**yslB (Uncharacterized protein YslB) in Bacillus subtilis**

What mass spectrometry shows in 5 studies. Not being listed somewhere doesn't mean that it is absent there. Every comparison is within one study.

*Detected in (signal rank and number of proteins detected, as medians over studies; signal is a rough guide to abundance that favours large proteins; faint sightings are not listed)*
• cultured cells — #630 of 1800 (4 studies, 580 to 1400)
• pellicle biofilm — #1300 of 2500 (1 study)

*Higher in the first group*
• 3% ethanol (60 min) vs untreated — Bacillus subtilis PY79 wild-type cells — 2.1-fold (n=3)
• 3% ethanol (60 min) vs untreated, in stressosome deletion strain — Bacillus subtilis PY79 cells with clean deletion of rsbRA-rsbS and all other stressosome components — 2.7-fold (n=3)
• 3% ethanol (60 min) vs untreated, in rsbRA/rsbS stop-codon strain — Bacillus subtilis PY79 cells with stop codons in rsbRA and rsbS and deletion of other stressosome components — 2.2-fold (n=3)

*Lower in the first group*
• transition phase vs late exponential phase, wild type — Bacillus subtilis 168 cells grown in LB — 1.5-fold (n=4)